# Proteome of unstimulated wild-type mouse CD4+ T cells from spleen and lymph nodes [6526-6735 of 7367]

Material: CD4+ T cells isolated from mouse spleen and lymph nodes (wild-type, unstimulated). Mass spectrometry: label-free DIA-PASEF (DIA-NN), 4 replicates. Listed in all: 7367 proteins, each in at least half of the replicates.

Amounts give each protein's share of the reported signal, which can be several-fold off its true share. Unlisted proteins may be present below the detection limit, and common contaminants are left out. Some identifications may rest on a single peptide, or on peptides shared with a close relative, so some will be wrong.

6526. Putative E3 ubiquitin-protein ligase UNKL (Unkl) [8.7 ppm]
6527. Solute carrier organic anion transporter family member 2A1 (Slco2a1) [8.7 ppm]
6528. V-type proton ATPase 16 kDa proteolipid subunit c (Atp6v0c) [8.7 ppm]
6529. Patatin-like phospholipase domain-containing protein 6 (Pnpla6) [8.7 ppm]
6530. B-cell differentiation antigen CD72 (Cd72) [8.7 ppm]
6531. NADH dehydrogenase [ubiquinone] 1 alpha subcomplex subunit 3 (Ndufa3) [8.7 ppm]
6532. Ras-related protein Rab-28 (Rab28) [8.7 ppm]
6533. Mis18-binding protein 1 (Mis18bp1) [8.7 ppm]
6534. Transmembrane protein 131 (Tmem131) [8.7 ppm]
6535. Decapping and exoribonuclease protein (Dxo) [8.6 ppm]
6536. Uncharacterized protein C1orf198 homolog (Q8C3W1) [8.6 ppm]
6537. Ubiquinol-cytochrome c reductase complex assembly factor 1 (Uqcc1) [8.6 ppm]
6538. 2-oxoglutarate and iron-dependent oxygenase domain-containing protein 3 (Ogfod3) [8.6 ppm]
6539. YY1-associated factor 2 (Yaf2) [8.6 ppm]
6540. Hemoglobin subunit beta-1 (Hbb-b1) [8.6 ppm]
6541. Endosomal/lysosomal proton channel TMEM175 (Tmem175) [8.6 ppm]
6542. Zinc finger protein 609 (Znf609) [8.6 ppm]
6543. Insulin-like growth factor 2 mRNA-binding protein 3 (Igf2bp3) [8.6 ppm]
6544. Prenylcysteine oxidase 1-like (Pcyox1l) [8.6 ppm]
6545. Centriole and centriolar satellite protein OFD1 (Ofd1) [8.6 ppm]
6546. AF4/FMR2 family member 1 (Aff1) [8.6 ppm]
6547. Protein tweety homolog 3 (Ttyh3) [8.6 ppm]
6548. Cytochrome c oxidase assembly protein COX19 (Cox19) [8.6 ppm]
6549. Interleukin-21 receptor (Il21r) [8.5 ppm]
6550. C1GALT1-specific chaperone 1 (C1galt1c1) [8.5 ppm]
6551. Cysteine sulfinic acid decarboxylase (Csad) [8.5 ppm]
6552. Glutathione peroxidase 7 (Gpx7) [8.5 ppm]
6553. ETS domain-containing protein Elk-3 (Elk3) [8.5 ppm]
6554. Di-N-acetylchitobiase (Ctbs) [8.5 ppm]
6555. Exonuclease 3'-5' domain-containing protein 2 (Exd2) [8.5 ppm]
6556. Protein O-mannosyl-transferase TMEM260 (Tmem260) [8.5 ppm]
6557. Tropomodulin-4 (Tmod4) [8.5 ppm]
6558. Protein TALPID3 (Talpid3) [8.5 ppm]
6559. Ubiquitin carboxyl-terminal hydrolase MINDY-1 (Mindy1) [8.5 ppm]
6560. Dolichyl-diphosphooligosaccharide--protein glycosyltransferase subunit KCP2 (Krtcap2) [8.5 ppm]
6561. D-aminoacyl-tRNA deacylase 2 (Dtd2) [8.5 ppm]
6562. Coiled-coil domain-containing protein 77 (Ccdc77) [8.5 ppm]
6563. Myopalladin (Mypn) [8.5 ppm]
6564. Interferon-related developmental regulator 1 (Ifrd1) [8.4 ppm]
6565. Protrudin (Zfyve27) [8.4 ppm]
6566. Calcium-binding and coiled-coil domain-containing protein 1 (Calcoco1) [8.4 ppm]
6567. DNA repair protein complementing XP-A cells homolog (Xpa) [8.4 ppm]
6568. Bridge-like lipid transfer protein family member 1 (Bltp1) [8.4 ppm]
6569. Outer kinetochore KNL1 complex subunit ZWINT (Zwint) [8.4 ppm]
6570. ADP-ribosyl cyclase/cyclic ADP-ribose hydrolase 1 (Cd38) [8.4 ppm]
6571. Myeloblastin (Prtn3) [8.4 ppm]
6572. Kidney mitochondrial carrier protein 1 (Slc25a30) [8.4 ppm]
6573. HAUS augmin-like complex subunit 3 (Haus3) [8.4 ppm]
6574. Polyprenal reductase (Srd5a3) [8.4 ppm]
6575. TBC1 domain family member 22A (Tbc1d22a) [8.4 ppm]
6576. Inactive histone-lysine N-methyltransferase 2E (Kmt2e) [8.4 ppm]
6577. Solute carrier family 41 member 3 (Slc41a3) [8.3 ppm]
6578. Programmed cell death protein 1 (Pdcd1) [8.3 ppm]
6579. Sentrin-specific protease 8 (Senp8) [8.3 ppm]
6580. snRNA-activating protein complex subunit 4 (Snapc4) [8.3 ppm]
6581. Max-like protein X (Mlx) [8.3 ppm]
6582. Anoctamin-10 (Ano10) [8.3 ppm]
6583. PHD finger protein 21A (Phf21a) [8.3 ppm]
6584. DNA polymerase epsilon subunit 2 (Pole2) [8.3 ppm]
6585. Cytotoxic T-lymphocyte protein 4 (Ctla4) [8.3 ppm]
6586. N-lysine methyltransferase SETD6 (Setd6) [8.3 ppm]
6587. Myotubularin (Mtm1) [8.3 ppm]
6588. Immunoglobulin superfamily DCC subclass member 4 (Igdcc4) [8.3 ppm]
6589. Zinc finger and BTB domain-containing protein 43 (Zbtb43) [8.3 ppm]
6590. F-box/SPRY domain-containing protein 1 (Fbxo45) [8.3 ppm]
6591. Myocyte-specific enhancer factor 2C (Mef2c) [8.3 ppm]
6592. Zinc finger and BTB domain-containing protein 9 (Zbtb9) [8.3 ppm]
6593. Little elongation complex subunit 2 (Ice2) [8.3 ppm]
6594. rRNA N(6)-adenosine-methyltransferase ZCCHC4 (Zcchc4) [8.2 ppm]
6595. Cytoskeleton-associated protein 2 (Ckap2) [8.2 ppm]
6596. LysM and putative peptidoglycan-binding domain-containing protein 1 (Lysmd1) [8.2 ppm]
6597. ORC ubiquitin ligase 1 (Obi1) [8.2 ppm]
6598. Plastin-1 (Pls1) [8.2 ppm]
6599. Large ribosomal subunit protein uL10m (Mrpl10) [8.2 ppm]
6600. Hexokinase-3 (Hk3) [8.2 ppm]
6601. RIKEN cDNA 9430038I01 gene (9430038I01Rik) [8.2 ppm]
6602. Interleukin-27 receptor subunit alpha (Il27ra) [8.2 ppm]
6603. Calcipressin-3 (Rcan3) [8.2 ppm]
6604. Protein SAAL1 (Saal1) [8.2 ppm]
6605. Monoacylglycerol lipase ABHD2 (Abhd2) [8.2 ppm]
6606. 5'-AMP-activated protein kinase subunit beta-1 (Prkab1) [8.2 ppm]
6607. Nuclear transcription factor Y subunit alpha (Nfya) [8.2 ppm]
6608. Methylmalonic aciduria type A homolog, mitochondrial (Mmaa) [8.2 ppm]
6609. Glycine cleavage system H protein, mitochondrial (Gcsh) [8.2 ppm]
6610. Retrovirus-related Env polyprotein from Fv-4 locus (Fv4) [8.2 ppm]
6611. Nuclear transcription factor, X-box-binding-like 1 (Nfxl1) [8.2 ppm]
6612. WD repeat and coiled-coil-containing protein (Wdcp) [8.1 ppm]
6613. HAUS augmin-like complex subunit 2 (Haus2) [8.1 ppm]
6614. Putative phospholipase B-like 2 (Plbd2) [8.1 ppm]
6615. Bifunctional arginine demethylase and lysyl-hydroxylase JMJD6 (Jmjd6) [8.1 ppm]
6616. Ubiquitin thioesterase OTU1 (Yod1) [8.1 ppm]
6617. Serine/threonine-protein kinase MRCK beta (Cdc42bpb) [8.1 ppm]
6618. Isochorismatase domain-containing protein 2B (Isoc2b) [8.1 ppm]
6619. Kinesin-like protein KIF3A (Kif3a) [8.1 ppm]
6620. Spindlin interactor and repressor of chromatin-binding protein (Spindoc) [8.1 ppm]
6621. Nitric oxide-associated protein 1 (Noa1) [8.1 ppm]
6622. Endoribonuclease ZC3H12A (Zc3h12a) [8.1 ppm]
6623. Fidgetin-like protein 1 (Fignl1) [8.1 ppm]
6624. G2/mitotic-specific cyclin-B1 (Ccnb1) [8.1 ppm]
6625. Tumor necrosis factor receptor superfamily member 6 (Fas) [8.1 ppm]
6626. Zinc finger protein 64 (Zfp64) [8 ppm]
6627. Inositol-trisphosphate 3-kinase C (Itpkc) [8 ppm]
6628. E3 ubiquitin-protein ligase NRDP1 (Rnf41) [8 ppm]
6629. Tumor necrosis factor receptor superfamily member 4 (Tnfrsf4) [8 ppm]
6630. Ribokinase (Rbks) [8 ppm]
6631. Solute carrier family 25 member 33 (Slc25a33) [8 ppm]
6632. Mitogen-activated protein kinase kinase kinase kinase 5 (Map4k5) [8 ppm]
6633. FHF complex subunit HOOK-interacting protein 1A (Fhip1a) [8 ppm]
6634. TELO2-interacting protein 1 homolog (Tti1) [8 ppm]
6635. T cell receptor beta, variable 15 (Trbv15) [8 ppm]
6636. Four and a half LIM domains protein 2 (Fhl2) [8 ppm]
6637. Run domain Beclin-1-interacting and cysteine-rich domain-containing protein (Rubcn) [8 ppm]
6638. Immunoglobulin heavy variable 7-1 (Ighv7-1) [8 ppm]
6639. T-lymphocyte activation antigen CD80 (Cd80) [8 ppm]
6640. Transcription cofactor vestigial-like protein 4 (Vgll4) [7.9 ppm]
6641. VIP36-like protein (Lman2l) [7.9 ppm]
6642. Protein LLP homolog (Llph) [7.9 ppm]
6643. Vesicle-associated membrane protein 4 (Vamp4) [7.9 ppm]
6644. E3 ubiquitin-protein ligase E3D (Ube3d) [7.9 ppm]
6645. 5'-nucleotidase domain-containing 2 (Nt5dc2) [7.9 ppm]
6646. Ubiquitin-related modifier 1 (Urm1) [7.9 ppm]
6647. Homeodomain-interacting protein kinase 1 (Hipk1) [7.9 ppm]
6648. Mothers against decapentaplegic homolog 1 (Smad1) [7.8 ppm]
6649. Germ cell-less protein-like 1 (Gmcl1) [7.8 ppm]
6650. Ataxin-1-like (Atxn1l) [7.8 ppm]
6651. L-seryl-tRNA(Sec) kinase (Pstk) [7.8 ppm]
6652. Serine/threonine-protein kinase DCLK1 (Dclk1) [7.8 ppm]
6653. tRNA dimethylallyltransferase (Trit1) [7.8 ppm]
6654. Peroxiredoxin-like 2C (Prxl2c) [7.8 ppm]
6655. Phosphopantothenoylcysteine decarboxylase (Ppcdc) [7.8 ppm]
6656. Pregnancy zone protein (Pzp) [7.8 ppm]
6657. Nicotinamide/nicotinic acid mononucleotide adenylyltransferase 3 (Nmnat3) [7.8 ppm]
6658. Junctional sarcoplasmic reticulum protein 1 (Jsrp1) [7.8 ppm]
6659. RCC1 and BTB domain-containing protein 1 (Rcbtb1) [7.8 ppm]
6660. AN1-type zinc finger protein 1 (Zfand1) [7.8 ppm]
6661. Protein Jade-1 (Jade1) [7.8 ppm]
6662. Macrophage colony-stimulating factor 1 receptor (Csf1r) [7.8 ppm]
6663. Transcription factor HIVEP3 (Hivep3) [7.7 ppm]
6664. CtBP-interacting BTB zinc finger protein (Zbtb38) [7.7 ppm]
6665. Protein LSM14 homolog B (Lsm14b) [7.7 ppm]
6666. Unconventional myosin-Ib (Myo1b) [7.7 ppm]
6667. Tudor and KH domain-containing protein (Tdrkh) [7.7 ppm]
6668. Fibroblast growth factor 2 (Fgf2) [7.7 ppm]
6669. Proline-rich 14-like (Prr14l) [7.7 ppm]
6670. Pentatricopeptide repeat-containing protein 1, mitochondrial (Ptcd1) [7.7 ppm]
6671. Metalloendopeptidase OMA1, mitochondrial (Oma1) [7.7 ppm]
6672. 5-azacytidine-induced protein 2 (Azi2) [7.7 ppm]
6673. KICSTOR complex protein SZT2 (Szt2) [7.7 ppm]
6674. Periplakin (Ppl) [7.7 ppm]
6675. 2-(3-amino-3-carboxypropyl)histidine synthase subunit 1 (Dph1) [7.7 ppm]
6676. Vascular cell adhesion protein 1 (Vcam1) [7.7 ppm]
6677. NADPH-dependent diflavin oxidoreductase 1 (Ndor1) [7.7 ppm]
6678. Mitochondrial import inner membrane translocase subunit Tim10 B (Timm10b) [7.6 ppm]
6679. RIKEN cDNA 1700017B05 gene (1700017B05Rik) [7.6 ppm]
6680. Transcriptional adapter 2-alpha (Tada2a) [7.6 ppm]
6681. Ubiquitin carboxyl-terminal hydrolase 33 (Usp33) [7.6 ppm]
6682. E3 ubiquitin-protein ligase MGRN1 (Mgrn1) [7.6 ppm]
6683. Glutathione S-transferase Mu 5 (Gstm5) [7.6 ppm]
6684. Synaptotagmin-like protein 1 (Sytl1) [7.6 ppm]
6685. A-kinase anchor protein 12 (Akap12) [7.6 ppm]
6686. DNA-directed RNA polymerase I subunit RPA12 (Polr1h) [7.5 ppm]
6687. Alpha-N-acetylneuraminide alpha-2,8-sialyltransferase (St8sia1) [7.5 ppm]
6688. Tropomodulin-1 (Tmod1) [7.5 ppm]
6689. Protein FAM118A (Fam118a) [7.5 ppm]
6690. Small acidic protein (Smap) [7.5 ppm]
6691. Dynein light chain roadblock-type 1 (Dynlrb1) [7.5 ppm]
6692. Disks large-associated protein 5 (Dlgap5) [7.5 ppm]
6693. Band 4.1-like protein 3 (Epb41l3) [7.5 ppm]
6694. C-X-C chemokine receptor type 3 (Cxcr3) [7.4 ppm]
6695. Long-chain-fatty-acid--CoA ligase 6 (Acsl6) [7.4 ppm]
6696. Kinesin-like protein KIF11 (Kif11) [7.4 ppm]
6697. AP-5 complex subunit zeta-1 (Ap5z1) [7.4 ppm]
6698. L-threonine aldolase (Tha1) [7.4 ppm]
6699. RNA exonuclease 1 homolog (Rexo1) [7.4 ppm]
6700. Myomesin-3 (Myom3) [7.4 ppm]
6701. Zinc finger CCCH-type antiviral protein 1 (Zc3hav1) [7.4 ppm]
6702. Phosphatidylinositol 4,5-bisphosphate 3-kinase catalytic subunit alpha isoform (Pik3ca) [7.4 ppm]
6703. Katanin p60 ATPase-containing subunit A1 (Katna1) [7.4 ppm]
6704. Protein cereblon (Crbn) [7.3 ppm]
6705. Immunoglobulin kappa chain variable 2-137 (Igkv2-137) [7.3 ppm]
6706. ATP synthase F(1) complex subunit gamma, mitochondrial (Atp5f1c) [7.3 ppm]
6707. DENN domain-containing protein 11 (Dennd11) [7.3 ppm]
6708. Sodium/potassium-transporting ATPase subunit alpha-4 (Atp1a4) [7.3 ppm]
6709. Leptin receptor overlapping transcript-like 1 (Leprotl1) [7.3 ppm]
6710. DNA excision repair protein ERCC-6 (Ercc6) [7.3 ppm]
6711. Pseudouridylate synthase TRUB2, mitochondrial (Trub2) [7.3 ppm]
6712. Sodium- and chloride-dependent taurine transporter (Slc6a6) [7.3 ppm]
6713. Peroxisome assembly protein 12 (Pex12) [7.3 ppm]
6714. NADP-dependent malic enzyme (Me1) [7.3 ppm]
6715. Dehydrogenase/reductase SDR family member 7C (Dhrs7c) [7.2 ppm]
6716. MLX-interacting protein (Mlxip) [7.2 ppm]
6717. CASP8-associated protein 2 (Casp8ap2) [7.2 ppm]
6718. Transforming acidic coiled-coil-containing protein 2 (Tacc2) [7.2 ppm]
6719. S100P-binding protein (S100pbp) [7.2 ppm]
6720. Zinc finger protein 729a (Zfp729a) [7.2 ppm]
6721. Lysosomal membrane ascorbate-dependent ferrireductase CYB561A3 (Cyb561a3) [7.2 ppm]
6722. Latent-transforming growth factor beta-binding protein 4 (Ltbp4) [7.2 ppm]
6723. Alpha-crystallin B chain (Cryab) [7.2 ppm]
6724. Peroxisome biogenesis factor 10 (Pex10) [7.2 ppm]
6725. Syntaxin-16 (Stx16) [7.2 ppm]
6726. Alpha-synuclein (Snca) [7.2 ppm]
6727. Carboxymethylenebutenolidase homolog (Cmbl) [7.1 ppm]
6728. Large ribosomal subunit protein bL20m (Mrpl20) [7.1 ppm]
6729. ERO1-like protein beta (Ero1b) [7.1 ppm]
6730. Adenylate cyclase type 5 (Adcy5) [7.1 ppm]
6731. Lysine-specific demethylase 4B (Kdm4b) [7.1 ppm]
6732. Glycerol-3-phosphate acyltransferase 4 (Gpat4) [7.1 ppm]
6733. Transcription factor IIIA (Gtf3a) [7.1 ppm]
6734. Ski oncogene (Ski) [7.1 ppm]
6735. G-protein-coupled receptor 182 (Gpr182) [7 ppm]